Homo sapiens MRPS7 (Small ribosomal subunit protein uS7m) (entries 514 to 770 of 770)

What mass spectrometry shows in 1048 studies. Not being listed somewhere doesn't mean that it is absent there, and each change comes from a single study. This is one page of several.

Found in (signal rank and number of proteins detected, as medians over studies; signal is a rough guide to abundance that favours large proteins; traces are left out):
  left ventricle myocardium  rank 2000 of 2800 (1 study)
  dermal lymphatic endothelial cells  rank 2500 of 4600 (1 study)
  lung tumor  rank 2500 of 4700 (3 studies, 2200 to 2900)
  teratoma  rank 2200 of 3400 (1 study)
  synovial fibroblasts  rank 2900 of 6000 (1 study)
  granulosa cells  rank 2300 of 4000 (4 studies, 1800 to 3400)
  colon mucosa  rank 2500 of 4600 (2 studies, 2300 to 2800)
  WaGa cells (Homo sapiens with Merkel cell polyomavirus)  rank 2400 of 4200 (1 study)
  patient-derived tumoroids  rank 3000 of 6600 (1 study)
  lung  rank 3200 of 7300 (4 studies, 2000 to 4500)
  K029A cells  rank 3000 of 6300 (1 study)
  fibroblasts  rank 3100 of 6800 (5 studies, 1200 to 3300)
  CD4+CCR6+ T cells  rank 2700 of 5000 (1 study)
  2-cell embryo  rank 2900 of 6100 (1 study)
  92-1 cells  rank 2000 of 2900 (1 study)
  glioblastoma primary cells  rank 2100 of 3200 (1 study)
  exocrine pancreas  rank 2900 of 5800 (2 studies, 2600 to 3100)
  UPMM3 cells  rank 2200 of 3200 (1 study)
  neuroblastoma cells  rank 2300 of 3800 (1 study)
  CD34+ bone marrow cells  rank 2400 of 4100 (1 study)
  pancreas  rank 3000 of 6300 (2 studies, 3000 to 3100)
  CD3+ T cells  rank 2100 of 3100 (1 study)
  cervical squamous cell carcinoma cells  rank 3000 of 6300 (1 study)
  pelvis bone marrow  rank 2800 of 5500 (1 study)
  KBM-7 cells  rank 3300 of 7500 (1 study)
  BT40 cells  rank 2600 of 4600 (1 study)
  cancer-associated fibroblasts  rank 3200 of 6700 (2 studies, 2800 to 3500)
  peripheral blood leukocytes  rank 2500 of 4100 (1 study)
  ileum  rank 2300 of 3500 (1 study)
  SK-N-SH cells (Homo sapiens with Japanese encephalitis virus)  rank 2200 of 3200 (1 study)
  SK-N-SH cells (Homo sapiens with West Nile virus)  rank 2200 of 3200 (1 study)
  hepatic progenitor cells  rank 2200 of 3400 (1 study)
  SK-N-SH cells  rank 2200 of 3300 (1 study)
  LPS141 cells  rank 3200 of 6600 (1 study)
  KARPAS-45 cells  rank 2200 of 3400 (1 study)
  MOLT-4 cells  rank 2900 of 5600 (2 studies, 2800 to 3000)
  epidermis of skin equivalent  rank 2400 of 3700 (1 study)
  pluripotent stem cell-derived neurons  rank 2500 of 4100 (1 study)
  breast  rank 3000 of 5900 (1 study)
  MO3.13 cells  rank 2200 of 3200 (1 study)
  differentiated neural progenitor cells  rank 3000 of 5900 (1 study)
  myotubes  rank 2400 of 3700 (2 studies, 1400 to 3300)
  primary hepatocytes  rank 2900 of 5400 (2 studies, 2600 to 3200)
  induced regulatory T cells  rank 2300 of 3500 (1 study)
  iPSC-derived neural cells  rank 3600 of 8300 (1 study)
  fibroblasts (Homo sapiens with Murine respirovirus)  rank 3400 of 7300 (1 study)
  iPSC-derived neuronal cells  rank 3400 of 7600 (1 study)
  activated CD4+ T cells  rank 2300 of 3400 (1 study)
  A673 cells  rank 3000 of 5900 (2 studies, 2400 to 3700)
  SW1990 cells  rank 3300 of 7000 (1 study)
  liver  rank 2800 of 5000 (12 studies, middle half 2600 to 3100)
  HPB-ALL cells  rank 2300 of 3200 (1 study)
  prefrontal cortex  rank 3700 of 8500 (1 study)
  pancreatic neuroendocrine neoplasm  rank 3300 of 7000 (1 study)
  osteoblasts  rank 3400 of 7100 (1 study)
  colorectal tumor  rank 2900 of 5100 (4 studies, 1700 to 3800)
  H9 embryonic stem cells  rank 2800 of 4600 (1 study)
  Mast97 cells  rank 3800 of 8700 (1 study)
  oral squamous cell carcinoma  rank 2800 of 4600 (1 study)
  SCC13 cells  rank 2700 of 4400 (1 study)
  MAST109 cells  rank 3900 of 8700 (1 study)
  thyroid gland  rank 2600 of 4000 (1 study)
  vertebra bone marrow  rank 3100 of 5400 (1 study)
  naive T cells  rank 3100 of 5400 (1 study)
  peripheral blood mononuclear cells  rank 3300 of 6100 (4 studies, 2400 to 3600)
  LOUCY cells  rank 2500 of 3600 (1 study)
  testis  rank 3200 of 5700 (1 study)
  mesangial cells  rank 3500 of 6800 (1 study)
  white matter  rank 3600 of 6900 (1 study)
  OKF6/TERT1 cells  rank 2800 of 4100 (1 study)
  LM2 cells  rank 3700 of 7400 (1 study)
  melanoma  rank 3700 of 7300 (3 studies, 2400 to 4800)
  HPAC cells  rank 3400 of 6100 (1 study)
  nasal epithelium ALI culture (Homo sapiens with Severe acute respiratory syndrome coronavirus 2)  rank 2800 of 4300 (1 study)
  intestinal epithelial cell monolayers  rank 3200 of 5500 (1 study)
  HCCLM3 cells  rank 3300 of 5800 (1 study)
  pancreatic tumor  rank 4000 of 8200 (2 studies, 3300 to 4700)
  mesenchymal stem cells  rank 3500 of 6300 (3 studies, 1100 to 3500)
  medulloblastoma tumor  rank 4000 of 8300 (1 study)
  nasal epithelium ALI culture  rank 2900 of 4300 (1 study)
  143B cells  rank 3000 of 4500 (1 study)
  substantia nigra  rank 3100 of 5000 (2 studies, 2900 to 3300)
  esophagus  rank 3400 of 5800 (3 studies, 1600 to 3400)
  sperm  rank 3700 of 6800 (2 studies, 3100 to 4200)
  Panc 10.05 cells  rank 3300 of 5500 (1 study)
  HFFF-TERT fibroblasts (Homo sapiens with human cytomegalovirus)  rank 3400 of 5800 (1 study)
  exocrine pancreas parenchyma  rank 3500 of 5900 (1 study)
  choroid plexus organoids  rank 3600 of 6300 (1 study)
  temporal cortex  rank 3500 of 5300 (1 study)
  medulloblastoma  rank 4200 of 7700 (2 studies, 3900 to 4400)
  Burkitt lymphoma tumor  rank 3300 of 4900 (1 study)
  entorhinal cortex  rank 3300 of 4800 (1 study)
  tumor  rank 3800 of 6200 (1 study)
  perirhinal cortex  rank 3400 of 4900 (1 study)
  memory T cells  rank 3600 of 5500 (1 study)
  brain organoids (Homo sapiens with Oropouche virus)  rank 3600 of 5200 (1 study)
  iPSC-derived retinal pigment epithelium  rank 4300 of 7600 (1 study)
  vertebra  rank 3800 of 5700 (1 study)
  metastatic pancreatic ductal adenocarcinoma tumor  rank 4200 of 7000 (1 study)
  U1 cells (Homo sapiens with Human immunodeficiency virus 1)  rank 4000 of 6400 (1 study)
  hippocampal graft (Homo sapiens with Mus musculus)  rank 4700 of 7600 (1 study)
  HFFF2 cells (Homo sapiens with Human betaherpesvirus 5)  rank 4600 of 6800 (1 study)
  thoracic aorta  rank 4600 of 6800 (1 study)
  HFFF2 cells  rank 4600 of 6700 (1 study)
  placenta barrier model  rank 5000 of 7200 (1 study)

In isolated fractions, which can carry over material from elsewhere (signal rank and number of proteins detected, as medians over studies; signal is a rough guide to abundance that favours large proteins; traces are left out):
  HEK293T cells, mitoribosomes  rank 35 of 580 (1 study)
  HEK293T cells, mitochondria  rank 180 of 2800 (3 studies, 130 to 340)
  K562 cells, mitochondria soluble fraction  rank 160 of 2200 (1 study)
  K562 cells, mitochondria  rank 200 of 3100 (1 study)
  SH-SY5Y cells, mitochondria  rank 240 of 3000 (1 study)
  U2OS cells, mitochondrial membranes  rank 270 of 3600 (1 study)
  U2OS cells, mitochondria-enriched membranes  rank 300 of 3900 (1 study)
  HEK293 cells, mitochondria  rank 330 of 3100 (6 studies, 250 to 540)
  DOK cells, migrasomes  rank 280 of 2300 (1 study)
  pancreatic cancer cell lines, cell surface  rank 350 of 3600 (1 study)
  MDS-L cells, nucleus  rank 330 of 2400 (1 study)
  mammary epithelial cells, ribosomes  rank 210 of 880 (1 study)
  HAP1 cells, mitochondria  rank 410 of 2700 (1 study)
  MCF7 cells, membrane and organelle fraction  rank 380 of 1800 (1 study)
  iPSC-derived cardiac fibroblast matrix, decellularized extracellular matrix  rank 740 of 5700 (1 study)
  HD-MB03 cells, nucleus  rank 510 of 2200 (1 study)
  K562 cells, lysosomal insoluble fraction  rank 680 of 3600 (1 study)
  HCT116 cells, mitochondria  rank 500 of 1900 (2 studies, 240 to 760)
  induced pluripotent stem cells, mitochondria-enriched membranes  rank 690 of 3300 (1 study)
  IMR-90 cells, insoluble fraction  rank 1000 of 7300 (1 study)
  K562 cells, mitochondria insoluble fraction  rank 650 of 2700 (1 study)
  MOLM-13 cells, mitochondria  rank 590 of 2100 (1 study)
  umbilical vein endothelial cells, mitochondria  rank 760 of 2900 (1 study)
  MIA PaCa-2 cells, membranes  rank 680 of 2300 (1 study)
  HEK293 cells, soluble fraction  rank 930 of 4200 (1 study)
  fibroblasts, mitochondria-enriched membranes  rank 840 of 3100 (1 study)
  fibroblasts, organelles  rank 1300 of 6700 (1 study)
  HEK293 cells, nucleoplasm  rank 1000 of 4000 (1 study)
  HCT116 cells, nucleus  rank 970 of 3500 (1 study)
  metastatic melanoma tissue, extracellular vesicles  rank 1300 of 6000 (1 study)
  glioblastoma cells, mitochondria-associated membranes  rank 1400 of 7500 (1 study)
  16HBE14o- cells, microvesicles  rank 1000 of 3800 (1 study)
  HEK293F cells, microsomes  rank 1000 of 3500 (1 study)
  SK-N-AS cells, plasma membrane  rank 1100 of 4400 (1 study)
  BEAS-2B cells, cytoplasm  rank 1100 of 3800 (1 study)
  IMR-90 cells, soluble fraction  rank 1500 of 7100 (1 study)
  kidney organoids, cellular fraction  rank 1100 of 4100 (1 study)
  MDA-MB-231 cells, membranes  rank 1200 of 4300 (1 study)
  PC-3 cells, membranes  rank 1200 of 4600 (1 study)
  fibroblasts, organelles (Homo sapiens with Murine respirovirus)  rank 1500 of 6700 (1 study)
  fibroblasts, nucleus  rank 1700 of 6600 (1 study)
  fibroblasts, nucleus (Homo sapiens with Murine respirovirus)  rank 1700 of 6600 (1 study)
  engineered vascular tissue, soluble extract  rank 2000 of 8100 (1 study)
  engineered vascular tissue, ECM-enriched extract (guanidine)  rank 2300 of 7800 (1 study)

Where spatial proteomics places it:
  mitochondrion  U2OS cells, Flp-In 293 cells, MRC-5 cells, fibroblasts, HFFF2 cells, liver, HEK293 cells, SGBS adipocytes, THP-1 cells, iNeurons, iPSC-CMs, CFBE41o- cells, A549 cells

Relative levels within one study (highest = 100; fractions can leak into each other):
  RS4;11 cells cell surface 100, EBV B lymphoblastoid cells cell surface 64, BV-173 cells cell surface 38, SUP-B15 cells cell surface 36, down to KOPN-8 cells cell surface 12
  HL-60 cells 100, PLB-985 cells 71, SD-1 cells 68, OCI-AML5 cells 58, down to U-937 cells 30
  SH-4 cells 100, SK-MEL-3 cells 96, G-361 cells 87, SK-MEL-1 cells 72, down to RPMI-7951 cells 48
  KYSE-270 cells 100, SU.86.86 cells 90, TT cells 59, COR-L24 cells 27
  NUGC cells 100, MKN cells 59, HFE cells 39
  HepG2 cells 100, HuH-1 cells 78, HuH-6 cells 66, PH5CH hepatocytes 64, down to SNU-387 cells 46
  SW1990 cells 100, PANC-1 cells 96, AsPC-1 cells 92, HPAC cells 91, down to MIA PaCa-2 cells 48
  HepG2 cells 100, HuH-1 cells 78, PH5CM-LTb1 cells 67, Huh-6 cells 66, down to SNU-387 cells 46
  OVSAHO cells 100, NIH:OVCAR-3 cells 76, IGROV1 cells 69, JHOC-5 cells 68, down to SK-OV-3 cells 44
  fractions of MDA-MB-231 cells: motile vesicles 100, blebbisomes 61, large extracellular vesicles 11, small extracellular vesicles 1

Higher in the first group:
  primary B cells isolated from human peripheral blood and cultured | EBV infection (2 days) vs uninfected | 1.6x (n=3)
  primary B cells isolated from human peripheral blood and cultured | EBV infection (4 days) vs uninfected | 2x (n=3)
  primary B cells isolated from human peripheral blood and cultured | EBV infection (7 days) vs uninfected | 2x (n=3)
  primary B cells isolated from human peripheral blood and cultured | EBV infection (14 days) vs uninfected | 1.9x (n=3)
  primary B cells isolated from human peripheral blood and cultured | EBV infection (28 days) vs uninfected | 1.9x (n=3)
  human bone marrow-derived mesenchymal stromal cells expanded in culture | adipogenic differentiation (14 days) vs undifferentiated | 2.4x (n=5)
  surgically resected breast tissue from patients with triple-negative breast cancer | triple-negative breast tumor vs matched adjacent non-tumor tissue | 2.5x (n=9)
  human Caco-2 cells | TNFa-mix vs untreated | 1.6x (n=6)
  human neocortex-derived neuroepithelial stem cell cultures | 120 days of differentiation vs undifferentiated stem cells | 1.6x (n=2)
  adipocytes differentiated in culture from stromal vascular fraction cells of human subcutaneous adipose tissue | rosiglitazone vs solvent control | 2.7x (n=7)
  human HAP1 cells | IFNα2a vs untreated, in USP18 knockout | 2.2x (n=3)
  human FreeStyle 293-F (HEK293) suspension cells | AAV5 triple transfection (72 h) vs mock transfection | 1.5x (n=3)
  human HEK293 cells | alternative oxidase expression vs none, in COX4I1/COX4I2 knockout cells | 2.1x (n=3, technical repeats)
  human HEK293 cells | MFN2-FLAG re-expression vs MFN2 knockout | 1.5x (n=5)
  human HEK293 cells | AOX expression in COX6B1 knockout vs COX6B1 knockout | 1.6x (n=3)
  human HFF-1 foreskin fibroblasts | HCMV infection (72 h) vs mock, in ZAP knockout cells | 1.6x (n=4)
  human HMC3 microglial cells | narciclasine (24 h) vs DMSO | 1.7x (n=3)
  human HMC3 microglial cells | Torin2 (24 h) vs DMSO | 1.5x (n=3)
  human Ff-I01 iPSCs differentiated into hepatocyte-like cells in 2D culture | day 11 of differentiation vs day 0 iPSCs | 1.3x (n=3)
  human Ff-I01 iPSCs differentiated into hepatocyte-like cells in 2D culture | day 13 of differentiation vs day 0 iPSCs | 1.5x (n=3)
  human Ff-I01 iPSCs differentiated into hepatocyte-like cells in 2D culture | day 17 of differentiation vs day 0 iPSCs | 2x (n=2)
  human K562 cells with SNORD98 gene inactivated | PMA vs untreated, in SNORD98-inactivated cells | 1.6x (n=4)
  immortalized human KM155C25 skeletal muscle satellite cells | differentiation day 4 (96 h) vs proliferating myoblasts (day -1) | 1.3x (n=3)
  liver tissue from patients with hepatocellular carcinoma | hepatocellular carcinoma tumor vs adjacent non-tumor tissue | 2.3x (n=124)
  formalin-fixed paraffin-embedded liver tissue from patients with hepatocellular carcinoma | lymphocyte-rich hepatocellular carcinoma vs adjacent normal tissue | 2.1x (n=13)
  immune cell-depleted cell pellets (tumor, hepatocyte and stromal cells) from liver tissue of patients with hepatocellular carcinoma | hepatocellular carcinoma tumor vs adjacent non-tumorous liver | 2.8x (n=29)
  human LNCaP prostate cancer cells vs human RWPE-1 benign prostate epithelial cells | LNCaP prostate cancer cells vs benign RWPE-1 cells, both in MEM | 1.8x (n=3)
  human PANC-1 pancreatic cancer cells | PRLX-93936 (500 nM, 10 h) vs DMSO | 1.6x (n=3)
  formalin-fixed paraffin-embedded pancreas tissue from people | pancreatoblastoma vs normal | 1.5x (n=9)
  human SH-SY5Y neuroblastoma cells | retinoic acid in 10% FBS for 6 days vs undifferentiated | 1.5x (n=3)
  vastus lateralis skeletal muscle of adult men | long-term endurance training vs untrained, in men | 1.4x (n=9)
  tissue-engineered human veins | reconditioning with whole blood vs decellularized | 1.4x (n=15)

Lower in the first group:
  differentiated polarized monolayers of human ARPE-19 cells | LPS (24 h) vs untreated | 1.6x (n=3)
  human ASC/TERT1 adipose-derived mesenchymal stem cells carrying an empty vector | osteogenic induction for 14 days vs growth medium (day 0), mock control cells | 1.6x (n=3)
  cultured human bone marrow mesenchymal stem cells | anoxia vs 20% oxygen | 7.7x (n=3)
  human BT-549 breast cancer cells vs human MCF-10A breast epithelial cells | BT-549 triple-negative breast cancer cells vs non-tumorigenic MCF-10A cells | 2.3x (n=9)
  human BxPC-3 pancreatic ductal adenocarcinoma cells | RS-35d (20 µM, 24 h) vs DMSO vehicle | 2.9x (n=3)
  cultured human cancer cells | IMT1 (24 h) vs untreated | 2.5x (n=5)
  cultured human cancer cells | IMT1 (48 h) vs untreated | 2.8x (n=5)
  cultured human cancer cells | IMT1 (96 h) vs untreated | 4.7x (n=5)
  human cerebral organoids derived from stem cells | day 25 vs day 0 of differentiation | 1.4x (n=4)
  human cerebral organoids derived from stem cells | day 43 vs day 0 of differentiation | 1.7x (n=4)
  human cerebral organoids derived from stem cells | day 70 vs day 0 of differentiation | 1.9x (n=4)
  human cerebral organoids derived from stem cells | day 120 vs day 0 of differentiation | 2x (n=4)
  10-week cortical organoids differentiated from human induced pluripotent stem cells vs human induced pluripotent stem cells (UCLiOO017-A-1 line) | cortical organoids (IDMA medium) vs undifferentiated iPSCs | 2.8x (n=3)
  human neural stem cells differentiated in culture for 14 days vs human neural stem cells in culture | 14 days of differentiation (PBS) vs undifferentiated | 1.5x (n=3)
  human DU145 prostate cancer cells | GC7 vs untreated | 7.3x (n=3)
  embryoid bodies differentiated from human hi12 iPSCs vs human hi12 induced pluripotent stem cells | embryoid bodies vs iPSCs | 1.3x (n=3)
  esophageal biopsies from humans | Barrett's esophagus vs normal esophagus | 3.1x (n=5)
  human HEK293 cells | MRPS31 knockout vs wild type | 1.6x (n=4)
  mitochondria isolated from human HEK293 cells | GTPBP8 knockout vs wild type | 1.8x (n=3)
  human HEK293 cells | MFN2 knockout vs wild type | 1.7x (n=5)
  human HEK293 cells | COX6B1 knockout vs wild type | 2.8x (n=3)
  human HEK293 cells | ATP5F1B knockout vs wild type | 2.1x (n=3)
  human HEK cells with inducible His-tagged SPG7 | doxycycline-induced SPG7 E409Q vs uninduced (DMSO) | 2x (n=5)
  human HEK293T cells | chronic heat stress 39 °C for 1 day vs 37 °C, Hsp90α knockout | 1.6x (n=3)
  human HEK293T cells | chronic heat stress 39 °C for 4 days vs 37 °C, Hsp90α knockout | 1.9x (n=3)
  human HEK293T cells | chronic heat stress 39 °C for 1 day vs 37 °C, Hsp90β knockout | 1.6x (n=3)
  human HEK293T cells | chronic heat stress 39 °C for 4 days vs 37 °C, Hsp90β knockout | 1.8x (n=3)
  hepatic progenitor cells (day 9 of differentiation) derived from human embryonic stem cells | HNF4A DNA-binding domain deletion vs wild type, at day 9 | 1.8x (n=4)
  immature hepatocytes (day 16 of differentiation) derived from human embryonic stem cells | HNF4A DNA-binding domain deletion vs wild type, at day 16 | 1.7x (n=4)
  human imBMEP-A immortalized bone marrow erythroid progenitor cells | day 7 vs day 0 of differentiation | 2.7x (n=8)
  proliferative early-passage human IMR90 lung fibroblasts | hydrogen peroxide (2 h, lysed 24 h later) vs untreated | 1.7x (n=3)
  H9 human embryonic stem cells differentiating into induced neurons by NGN2 induction | day 2 vs day 0 of neuronal differentiation | 1.3x (n=2)
  H9 human embryonic stem cells differentiating into induced neurons by NGN2 induction | day 4 vs day 0 of neuronal differentiation | 1.3x (n=2)
  H9 human embryonic stem cells differentiating into induced neurons by NGN2 induction | day 6 vs day 0 of neuronal differentiation | 1.5x (n=2)
  H9 human embryonic stem cells differentiating into induced neurons by NGN2 induction | day 8 vs day 0 of neuronal differentiation | 1.6x (n=2); this study has 2 more such comparisons
  NP-40-soluble proteins of human K562 cells | heat shock (2 h recovery) vs mock shock | 1.3x (n=3)
  human LNCaP prostate cancer cells | GC7 vs untreated | 2.9x (n=3)
  human LUHMES cells differentiated towards neurons in culture | day 15 of differentiation vs day 0, wild type | 2.3x (n=3)
  human MCF10A cells | TGF-β1 (10 days) vs untreated | 1.4x (n=2)
  human MCF7 breast cancer cells | long-term estrogen-deprived (LTED) vs parental, both serum-starved and unstimulated | 1.7x (n=3)
  human MCF7 breast cancer cells | long-term estrogen-deprived (LTED) cells in their own estrogen-free medium vs parental cells in normal medium | 1.6x (n=3)
  human MCF7 breast cancer cells | long-term estrogen deprivation vs parental regular medium | 1.6x (n=3)
  human MDA-MB-231 triple-negative breast cancer cells | TR-57 (150 nM, 48 h) vs DMSO vehicle | 6.2x (n=11)
  human MDA-MB-231 breast cancer cells vs human MCF-10A breast epithelial cells | MDA-MB-231 triple-negative breast cancer cells vs non-tumorigenic MCF-10A cells | 2.3x (n=9)
  3D neural stem cell spheroids derived from human SBAD2 iPSCs by neural induction vs human SBAD2 induced pluripotent stem cells | day 21 neural stem cells vs day 0 iPSCs | quantified only in hiPSC D0 (n=5)
  human high-grade serous ovarian cancer cells | BCL2 inhibitor (72 h) vs DMSO | 1.8x (n=3)
  human RD embryonal rhabdomyosarcoma cells | STAU1 knockdown vs control | 1.6x (n=3)
  human ReNcell neural stem cells differentiated into neurons | day 8 vs day 0 of neuronal induction, 2D culture | 1.6x (n=2)
  human ReNcell neural stem cells differentiated into neurons | day 18 vs day 0 of neuronal induction, 2D culture | 1.4x (n=2)
  in vitro differentiated human SGBS adipocytes | 10 µM TBBPA vs DMSO (8 days) | 1.9x (n=4)
  human U1 promonocytic cells latently infected with HIV-1 | DON vs untreated | 1.3x (n=3)

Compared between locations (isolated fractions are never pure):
  Homo sapiens CD4+ T cells | membrane/organelle fraction vs cytosol, resting cells | 3.5x higher (n=3)
  Homo sapiens | embryonic stem cells vs foreskin fibroblasts | 1.6x higher (n=3)
  Homo sapiens | HCT116 vs HCT15 cells, both with BSA vehicle | 1.9x higher (n=6)
  Homo sapiens HEK293F cells | nuclear fraction vs cytoplasmic fraction | 1.8x higher (n=4)
  human HEK293T cells expressing cleavable epitope-tagged REEP5 | microsomes vs cell lysate | 1.7x lower (n=3)
  human HEK293T cells expressing cleavable epitope-tagged SEC61b | microsomes vs cell lysate | 1.7x lower (n=3)
  Homo sapiens | HepG2 cells vs PH5CH hepatocytes | 1.5x higher (n=3)
  Homo sapiens | HT-29 cells vs iPSCs | 1.4x lower (n=3)
  extracellular vesicles from human MDA-MB-231 breast cancer cells | MoVes vs small EVs | 110x higher (n=3)
  human neural stem cells | nucleus vs whole cell input | 1.6x lower (n=4)
  human neural stem cells | nucleus vs cytosol | 1.6x lower (n=4)
  Homo sapiens | SCC-25 cells vs HSC-6 cells | 1.9x lower (n=3)
  Homo sapiens skeletal muscle | type II vs type I fibers, before training | 1.5x lower (n=12)
  Homo sapiens | skull vs pelvis | 1.6x lower (n=15)